== Serine/threonine-protein kinase RIO3 (RIOK3) in Gallus gallus ==

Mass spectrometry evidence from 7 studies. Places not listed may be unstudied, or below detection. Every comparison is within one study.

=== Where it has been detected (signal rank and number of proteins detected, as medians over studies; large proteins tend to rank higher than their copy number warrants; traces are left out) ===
liver [#2100 of 5300 (1 study)]
bursa of Fabricius (Gallus gallus with Reticuloendotheliosis virus) [#2300 of 5600 (1 study)]
DT40 cells [#2300 of 5100 (2 studies, 2000 to 2600)]
chondrogenic micromass culture [#3000 of 5900 (1 study)]
midbrain [#3500 of 5800 (1 study)]

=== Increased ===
chondrogenic micromass cultures from chicken embryonic limb bud chondroprogenitor cells | day 15 vs day 1 of chondrogenic culture | 1.6-fold (n=3)

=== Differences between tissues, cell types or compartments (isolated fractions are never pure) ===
Gallus gallus embryo cells | migrasomes (collagen) vs cell body | 2.2-fold lower (n=3)
Gallus gallus embryo cells | migrasomes (trypsin) vs cell body | 2.3-fold lower (n=2)